Title: Ethanol treatment versus untreated Bbs4-knockout mouse kidney medullary cells (rows 1–222 of 444)

Mouse kidney medullary epithelial cells lacking Bbs4 were exposed to ethanol as a stressor and compared with untreated cells of the same knockout line. BBS4 is a subunit of the BBSome, a complex that traffics membrane proteins into the primary cilium, and its loss causes Bardet-Biedl syndrome, a ciliopathy that often includes kidney disease.

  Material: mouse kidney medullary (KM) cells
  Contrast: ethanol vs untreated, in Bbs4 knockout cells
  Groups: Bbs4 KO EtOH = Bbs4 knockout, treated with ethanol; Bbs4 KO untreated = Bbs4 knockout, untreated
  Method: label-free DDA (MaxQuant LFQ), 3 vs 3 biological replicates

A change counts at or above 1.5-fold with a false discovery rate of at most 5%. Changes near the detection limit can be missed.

Of 4029 proteins compared, 296 were higher and 148 lower in “Bbs4 KO EtOH” than in “Bbs4 KO untreated”.

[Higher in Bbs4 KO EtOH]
Spartin (Spart) [Q8R1X6]: 7-fold; Kinesin-like protein (Kif13b) [E9Q4K7]: 6.5-fold; Dedicator of cytokinesis protein 1 (Dock1) [Q8BUR4]: 6.3-fold; Rho GTPase-activating protein 35 (Arhgap35) [Q91YM2]: 5.8-fold; TIP41-like protein (Tiprl) [Q8BH58]: 4.9-fold; Protein misato homolog 1 (Msto1) [Q2YDW2]: 4.7-fold; Thymidylate synthase (Tyms) [P07607]: 4.4-fold; ADP-ribosylhydrolase ARH1 (Adprh) [P54923]: 4.1-fold; FYVE, RhoGEF and PH domain-containing protein 3 (Fgd3) [O88842]: 4.1-fold; Vacuolar protein-sorting-associated protein 36 (Vps36) [Q91XD6]: 3.4-fold; ATP-binding cassette sub-family F member 3 (Abcf3) [Q8K268]: 3.4-fold; Signal transducer and activator of transcription 3 (Stat3) [P42227]: 3.3-fold; RAC-alpha serine/threonine-protein kinase (Akt1) [P31750]: 3.3-fold; Rho guanine nucleotide exchange factor 1 (Arhgef1) [Q61210]: 3.3-fold.
Tumor necrosis factor receptor type 1-associated DEATH domain protein (Tradd) [Q3U0V2]: 3.3-fold; Aminopeptidase B (Rnpep) [Q8VCT3]: 3.2-fold; Protein-glutamine gamma-glutamyltransferase 2 (Tgm2) [P21981]: 3.2-fold; Glutamate--cysteine ligase regulatory subunit (Gclm) [O09172]: 3.2-fold; Caspase-7 (Casp7) [P97864]: 3.2-fold; Tyrosine-protein phosphatase non-receptor type 12 (Ptpn12) [P35831]: 3.1-fold; Sterile alpha motif domain-containing protein 9-like (Samd9l) [Q69Z37]: 3.1-fold; CLIP-associating protein 1 (Clasp1) [A0A087WS18]: 3.1-fold; AP-3 complex subunit mu-1 (Ap3m1) [Q9JKC8]: 3.1-fold; Protein S100-A6 (S100a6) [P14069]: 3.1-fold; Rho guanine nucleotide exchange factor 18 (Arhgef18) [Q6P9R4]: 3-fold; Microtubule-associated protein RP/EB family member 2 (Mapre2) [Q8R001]: 3-fold; NFX1-type zinc finger-containing protein 1 (Znfx1) [Q8R151]: 3-fold; Rhotekin (Rtkn) [Q8C6B2]: 2.9-fold.
Leucine-rich repeat-containing protein 58 (Lrrc58) [Q3UGP9]: 2.9-fold; Chaperone Ric-8A (Ric8a) [Q3TIR3]: 2.9-fold; Pyroglutamyl-peptidase 1 (Pgpep1) [Q9ESW8]: 2.8-fold; Phosphatidylinositol 3,4,5-trisphosphate 5-phosphatase 2 (Inppl1) [Q6P549]: 2.8-fold; Zinc-regulated GTPase metalloprotein activator 1 (Zng1) [Q8VEH6]: 2.8-fold; Ubiquitin carboxyl-terminal hydrolase 47 (Usp47) [Q8BY87]: 2.7-fold; Exopolyphosphatase PRUNE1 (Prune1) [Q8BIW1]: 2.7-fold; Cyclin-dependent kinase 18 (Cdk18) [Q04899]: 2.7-fold; N-acetylgalactosamine kinase (Galk2) [Q68FH4]: 2.7-fold; Coactosin-like protein (Cotl1) [Q9CQI6]: 2.7-fold; Calmodulin (Calm1) [P62204]: 2.7-fold; Elongator complex protein 1 (Elp1) [Q7TT37]: 2.7-fold; Rho guanine nucleotide exchange factor 2 (Arhgef2) [Q60875]: 2.7-fold; MMS19 nucleotide excision repair protein homolog (Mms19) [Q9D071]: 2.7-fold.
Phosphatidylinositol 3,4,5-trisphosphate 3-phosphatase and dual-specificity protein phosphatase PTEN (Pten) [O08586]: 2.7-fold; Parathymosin (Ptms) [Q9D0J8]: 2.7-fold; Protein Hook homolog 2 (Hook2) [Q7TMK6]: 2.6-fold; Exocyst complex component 2 (Exoc2) [Q9D4H1]: 2.6-fold; RB1-inducible coiled-coil protein 1 (Rb1cc1) [Q9ESK9]: 2.6-fold; Tripartite motif-containing protein 16 (Trim16) [Q99PP9]: 2.6-fold; Acetoacetyl-CoA synthetase (Aacs) [Q9D2R0]: 2.6-fold; Mitogen-activated protein kinase 14 (Mapk14) [P47811]: 2.6-fold; Mitogen-activated protein kinase kinase kinase kinase 5 (Map4k5) [Q8BPM2]: 2.6-fold; Annexin A11 (Anxa11) [P97384]: 2.5-fold; Breakpoint cluster region protein (Bcr) [Q6PAJ1]: 2.5-fold; Synaptosomal-associated protein 47 (Snap47) [Q8R570]: 2.5-fold; Dual specificity protein phosphatase 3 (Dusp3) [Q9D7X3]: 2.5-fold; Dynein axonemal assembly factor 5 (Dnaaf5) [B9EJR8]: 2.5-fold.

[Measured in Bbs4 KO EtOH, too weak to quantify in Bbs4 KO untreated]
Terminal uridylyltransferase 7 (Tut7) [Q5BLK4]: 3/3 replicates; CD151 antigen (Cd151) [O35566]: 3/3 replicates; Lymphokine-activated killer T-cell-originated protein kinase (Pbk) [Q9JJ78]: 3/3 replicates; Cytosolic phospholipase A2 (Pla2g4a) [P47713]: 3/3 replicates; Mitochondrial import receptor subunit TOM5 homolog (Tomm5) [B1AXP6]: 3/3 replicates; Ceramide synthase 2 (Cers2) [Q924Z4]: 3/3 replicates; Granule associated Rac and RHOG effector 1 (Garre1) [Q8C5X1]: 3/3 replicates; Centromere-associated protein E (Cenpe) [Q6RT24]: 3/3 replicates; Protein Niban 1 (Niban1) [Q3UW53]: 3/3 replicates; Uroporphyrinogen decarboxylase (Urod) [P70697]: 3/3 replicates; Actin filament-associated protein 1-like 2 (Afap1l2) [Q5DTU0]: 3/3 replicates.
Ras GTPase-activating protein 1 (Rasa1) [E9PYG6]: 3/3 replicates; Diphosphoinositol polyphosphate phosphohydrolase 1 (Nudt3) [Q9JI46]: 3/3 replicates; Transcription factor MafG (Mafg) [O54790]: 3/3 replicates; Ubiquitin-conjugating enzyme E2 H (Ube2h) [P62257]: 3/3 replicates; RAC-beta serine/threonine-protein kinase (Akt2) [Q60823]: 3/3 replicates; Rho GTPase-activating protein 12 (Arhgap12) [Q8C0D4]: 3/3 replicates; Rho GTPase-activating protein 5 (Arhgap5) [P97393]: 3/3 replicates; Active breakpoint cluster region-related protein (Abr) [Q5SSL4]: 3/3 replicates; Ral GTPase-activating protein subunit beta (Ralgapb) [Q8BQZ4]: 3/3 replicates; Triacylglycerol hydrolase DDHD2 (Ddhd2) [Q80Y98]: 3/3 replicates; Ubiquitin-conjugating enzyme E2 Q1 (Ube2q1) [Q7TSS2]: 3/3 replicates.
Serine/threonine-protein phosphatase CPPED1 (Cpped1) [Q8BFS6]: 3/3 replicates; CXXC motif containing zinc binding protein (Czib) [Q8BHG2]: 3/3 replicates; Mitogen-activated protein kinase kinase kinase 2 (Map3k2) [Q61083]: 3/3 replicates; Rab GTPase-binding effector protein 1 (Rabep1) [O35551]: 3/3 replicates; PDZ domain-containing protein GIPC2 (Gipc2) [Q9Z2H7]: 3/3 replicates; Cysteine protease ATG4B (Atg4b) [Q8BGE6]: 3/3 replicates; Arfaptin-2 (Arfip2) [Q8K221]: 3/3 replicates; 1,4-alpha-glucan-branching enzyme (Gbe1) [Q9D6Y9]: 3/3 replicates; Alanine--tRNA ligase, mitochondrial (Aars2) [Q14CH7]: 3/3 replicates; SH2 domain-containing protein 4A (Sh2d4a) [Q9D7V1]: 3/3 replicates; BPTF-associated chromatin complex component 1 (Bacc1) [Q9DCT6]: 3/3 replicates.
Tumor protein D53 (Tpd52l1) [O54818]: 3/3 replicates; Derlin-1 (Derl1) [Q99J56]: 3/3 replicates; Activating signal cointegrator 1 complex subunit 2 (Ascc2) [Q91WR3]: 3/3 replicates; SLIT-ROBO Rho GTPase-activating protein 3 (Srgap3) [Q812A2]: 3/3 replicates; Citron Rho-interacting kinase (Cit) [P49025]: 3/3 replicates; BRCA1-associated protein (Brap) [Q99MP8]: 3/3 replicates; Diphosphoinositol polyphosphate phosphohydrolase 2 (Nudt4) [Q8R2U6]: 3/3 replicates; FUN14 domain-containing protein 2 (Fundc2) [Q9D6K8]: 3/3 replicates; Kinetochore protein Spc24 (Spc24) [Q9D083]: 3/3 replicates; KN motif and ankyrin repeat domain-containing protein 3 (Kank3) [Q9Z1P7]: 3/3 replicates; Pyridoxal kinase (Pdxk) [Q8K183]: 3/3 replicates.
HAUS augmin-like complex subunit 1 (Haus1) [Q8BHX1]: 3/3 replicates; ADP-ribose glycohydrolase OARD1 (Oard1) [Q8R5F3]: 3/3 replicates; SOSS complex subunit B1 (Nabp2) [Q8R2Y9]: 3/3 replicates; UPF0415 protein C7orf25 homolog (Q91WD4): 3/3 replicates; Serine/threonine-protein kinase TBK1 (Tbk1) [Q9WUN2]: 3/3 replicates; BAG family molecular chaperone regulator 5 (Bag5) [Q8CI32]: 3/3 replicates; Protein ecdysoneless homolog (Ecd) [Q9CS74]: 3/3 replicates; Conserved oligomeric Golgi complex subunit 3 (Cog3) [Q8CI04]: 3/3 replicates; RAS protein activator like 2 (Rasal2) [D3YUS5]: 3/3 replicates; RAF proto-oncogene serine/threonine-protein kinase (Raf1) [Q99N57]: 3/3 replicates; Melanoma-associated antigen D1 (Maged1) [Q9QYH6]: 3/3 replicates.
Malignant T-cell-amplified sequence 2 (Mcts2) [Q9CQ21]: 3/3 replicates.

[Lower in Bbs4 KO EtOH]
Methylcrotonoyl-CoA carboxylase subunit alpha, mitochondrial (Mccc1) [Q99MR8]: 21-fold; Golgin subfamily A member 4 (Golga4) [Q91VW5]: 5.1-fold; Agrin (Agrn) [A2ASQ1]: 4.3-fold; PCNA-associated factor (Pclaf) [Q9CQX4]: 4.2-fold; Laminin subunit alpha-5 (Lama5) [Q61001]: 4.1-fold; 3-mercaptopyruvate sulfurtransferase (Mpst) [Q99J99]: 3.8-fold; Midasin (Mdn1) [A2ANY6]: 3.1-fold; Protein RRP5 homolog (Pdcd11) [Q6NS46]: 3-fold; AT-rich interactive domain-containing protein 1B (Arid1b) [E9Q4N7]: 2.8-fold; Thrombospondin-1 (Thbs1) [P35441]: 2.8-fold; Nucleolar pre-ribosomal-associated protein 1 (Urb1) [Q571H0]: 2.8-fold; Monofunctional C1-tetrahydrofolate synthase, mitochondrial (Mthfd1l) [Q3V3R1]: 2.7-fold; Ribonuclease T2 (Rnaset2) [Q9CQ01]: 2.7-fold; Histone H2A type 2-C (H2ac20/Hist2h2aa1) [Q64523]: 2.7-fold; Non-histone chromosomal protein HMG-14 (Hmgn1) [P18608]: 2.7-fold; Lactadherin (Mfge8) [P21956]: 2.6-fold; Procollagen-lysine,2-oxoglutarate 5-dioxygenase 1 (Plod1) [Q9R0E2]: 2.6-fold; Coiled-coil-helix-coiled-coil-helix domain-containing protein 2 (Chchd2) [Q9D1L0]: 2.6-fold; Recombining binding protein suppressor of hairless (Rbpj) [P31266]: 2.5-fold; NADH dehydrogenase [ubiquinone] 1 alpha subcomplex subunit 7 (Ndufa7) [Q9Z1P6]: 2.4-fold; Transcription factor JunB (Junb) [P09450]: 2.3-fold; Succinyl-CoA:3-ketoacid coenzyme A transferase 1, mitochondrial (Oxct1) [Q9D0K2]: 2.3-fold.
Fibronectin (Fn1) [P11276]: 2.2-fold; Exosome complex exonuclease RRP42 (Exosc7) [Q9D0M0]: 2.2-fold; Peroxisomal carnitine O-octanoyltransferase (Crot) [Q9DC50]: 2.2-fold; Kinesin-like protein KIF23 (Kif23) [E9Q5G3]: 2.2-fold; DNA-directed RNA polymerase II subunit RPB7 (Polr2g) [P62488]: 2.2-fold; Laminin subunit beta-3 (Lamb3) [Q61087]: 2.2-fold; Citrate synthase, mitochondrial (Cs) [Q9CZU6]: 2.1-fold; Ribosomal RNA-processing protein 7 homolog A (Rrp7a) [Q9D1C9]: 2.1-fold; Urokinase-type plasminogen activator (Plau) [P06869]: 2.1-fold; Exosome complex component RRP45 (Exosc9) [Q9JHI7]: 2-fold; Histone H1.2 (H1-2) [P15864]: 2-fold; Spliceosome-associated protein CWC15 homolog (Cwc15) [Q9JHS9]: 2-fold; Protein O-glucosyltransferase 1 (Poglut1) [Q8BYB9]: 2-fold; Heterogeneous nuclear ribonucleoprotein U-like protein 1 (Hnrnpul1) [Q8VDM6]: 2-fold; Procollagen galactosyltransferase 1 (Colgalt1) [Q8K297]: 1.9-fold; DNA-directed RNA polymerase II subunit RPB1 (Polr2a) [P08775]: 1.9-fold; Heterogeneous nuclear ribonucleoprotein D-like (Hnrnpdl) [Q9Z130]: 1.8-fold; DNA-directed RNA polymerase I subunit RPA1 (Polr1a) [O35134]: 1.8-fold; Reticulocalbin-2 (Rcn2) [Q8BP92]: 1.8-fold; Exosome complex component MTR3 (Exosc6) [Q8BTW3]: 1.7-fold; Myb-binding protein 1A (Mybbp1a) [Q7TPV4]: 1.7-fold; Prolyl 4-hydroxylase subunit alpha-1 (P4ha1) [Q60715]: 1.7-fold.
Laminin subunit beta-1 (Lamb1) [P02469]: 1.7-fold; Small ribosomal subunit protein uS8 (Rps15a) [P62245]: 1.7-fold; U6 snRNA-associated Sm-like protein LSm8 (Lsm8) [Q6ZWM4]: 1.7-fold; Scaffold attachment factor B1 (Safb) [D3YXK2]: 1.7-fold; Erlin-2 (Erlin2) [Q8BFZ9]: 1.6-fold; Large ribosomal subunit protein uL29 (Rpl35) [Q6ZWV7]: 1.6-fold; Protein disulfide-isomerase A6 (Pdia6) [Q922R8]: 1.6-fold; Cathepsin D (Ctsd) [P18242]: 1.6-fold; Large ribosomal subunit protein eL34 (Rpl34) [Q9D1R9]: 1.6-fold; Histone H2A type 1-H (H2ac12/H2aj/H2ac15/…) [Q8CGP6]: 1.5-fold.

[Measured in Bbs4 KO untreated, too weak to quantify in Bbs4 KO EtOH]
Proliferation marker protein Ki-67 (Mki67) [E9PVX6]: 3/3 replicates; ATPase family AAA domain-containing protein 5 (Atad5) [Q4QY64]: 3/3 replicates; Serine/threonine-protein phosphatase 2A catalytic subunit alpha isoform (Ppp2ca) [P63330]: 3/3 replicates; Talin-2 (Tln2) [Q71LX4]: 3/3 replicates; Kelch-like protein 9 (Klhl9) [Q6ZPT1]: 3/3 replicates; Carbonic anhydrase 5B, mitochondrial (Ca5b) [Q9QZA0]: 3/3 replicates; Endoplasmic reticulum-Golgi intermediate compartment protein 3 (Ergic3) [Q9CQE7]: 3/3 replicates; Small subunit processome component 20 homolog (Utp20) [Q5XG71]: 3/3 replicates; DNA-directed RNA polymerases I, II, and III subunit RPABC5 (Polr2l) [P62876]: 3/3 replicates; Coiled-coil domain-containing protein 171 (Ccdc171) [E9Q1U1]: 3/3 replicates; Fibulin-2 (Fbln2) [P37889]: 3/3 replicates; Box C/D snoRNA protein 1 (Znhit6) [Q3UFB2]: 3/3 replicates; Transcriptional enhancer factor TEF-5 (Tead3) [P70210]: 3/3 replicates; Tubulointerstitial nephritis antigen-like (Tinagl1) [Q99JR5]: 3/3 replicates.
Titin (Ttn) [A2ASS6]: 3/3 replicates; Epididymis-specific alpha-mannosidase (Man2b2) [O54782]: 3/3 replicates; DNA-directed RNA polymerases I, II, and III subunit RPABC4 (Polr2k) [Q63871]: 3/3 replicates; H-2 class I histocompatibility antigen, K-B alpha chain (H2-K1) [P01901]: 3/3 replicates; Syndecan-4 (Sdc4) [O35988]: 3/3 replicates; Neuroblastoma amplified sequence (Nbas) [E9Q411]: 3/3 replicates; Growth/differentiation factor 15 (Gdf15) [Q9Z0J7]: 3/3 replicates; Dual specificity protein kinase CLK3 (Clk3) [O35492]: 3/3 replicates; Peroxidasin homolog (Pxdn) [Q3UQ28]: 3/3 replicates; Protein ELYS (Ahctf1) [Q8CJF7]: 3/3 replicates; Semaphorin-3C (Sema3c) [Q62181]: 3/3 replicates; Ribosome production factor 1 (Rpf1) [Q7TND5]: 3/3 replicates; Ribonuclease P protein subunit p40 (Rpp40) [Q8R1F9]: 3/3 replicates; ADP-ribosylation factor-like protein 8A (Arl8a) [Q8VEH3]: 3/3 replicates.
Spindlin-1 (Spin1) [Q61142]: 3/3 replicates; BCLAF1 and THRAP3 family member 3 (Bclaf3) [A2AG58]: 3/3 replicates; 28S rRNA (cytosine-C(5))-methyltransferase (Nsun5) [Q8K4F6]: 3/3 replicates; Probable ribosome biogenesis protein RLP24 (Rsl24d1) [Q99L28]: 3/3 replicates; Replication factor C subunit 1 (Rfc1) [P35601]: 3/3 replicates; Mitochondrial coenzyme A diphosphatase NUDT8 (Nudt8) [Q9CR24]: 3/3 replicates; Tyrosine-protein kinase receptor UFO (Axl) [Q00993]: 3/3 replicates; Rab-like protein 3 (Rabl3) [Q9D4V7]: 3/3 replicates; Dehydrogenase/reductase SDR family member 7B (Dhrs7b) [Q99J47]: 3/3 replicates; Centrosomal protein 192 (Cep192) [E9Q4Y4]: 3/3 replicates; Protein virilizer homolog (Virma) [A2AIV2]: 3/3 replicates; SUZ RNA-binding domain-containing (Szrd1) [Q6NXN1]: 3/3 replicates; Cell cycle control protein 50A (Tmem30a) [Q8VEK0]: 3/3 replicates; RNA-binding protein 34 (Rbm34) [Q8C5L7]: 3/3 replicates.
Protein BCAP (Odf2l) [Q9D478]: 3/3 replicates; Glutamyl-tRNA(Gln) amidotransferase subunit B, mitochondrial (Gatb) [Q99JT1]: 3/3 replicates; Heme oxygenase 1 (Hmox1) [P14901]: 3/3 replicates; Glutamine amidotransferase-like class 1 domain-containing protein 1 (Gatd1) [Q8BFQ8]: 3/3 replicates; Chromosome transmission fidelity protein 18 homolog (Chtf18) [Q8BIW9]: 3/3 replicates; ER membrane protein complex subunit 10 (Emc10) [Q3TAS6]: 3/3 replicates; Nuclear respiratory factor 1 (Nrf1) [Q9WU00]: 3/3 replicates; Zinc finger protein 638 (Znf638) [Q61464]: 3/3 replicates; Laminin subunit gamma-1 (Lamc1) [P02468]: 3/3 replicates; AFG1-like ATPase (Afg1l) [Q3V384]: 3/3 replicates; Anoctamin-1 (Ano1) [Q8BHY3]: 3/3 replicates; TOX high mobility group box family member 4 (Tox4) [Q8BU11]: 3/3 replicates; Macrophage colony-stimulating factor 1 (Csf1) [P07141]: 3/3 replicates; [Pyruvate dehydrogenase (acetyl-transferring)] kinase isozyme 1, mitochondrial (Pdk1) [Q8BFP9]: 3/3 replicates.

After ethanol, matrix proteins (agrin, laminin alpha-5 and beta-3, fibronectin, thrombospondin-1) and proliferation markers fell: Ki-67 was not detected and Pclaf decreased. Proteins linked to stress and death signalling rose, including Stat3, Tradd, caspase-7 and the glutathione-synthesis subunit Gclm.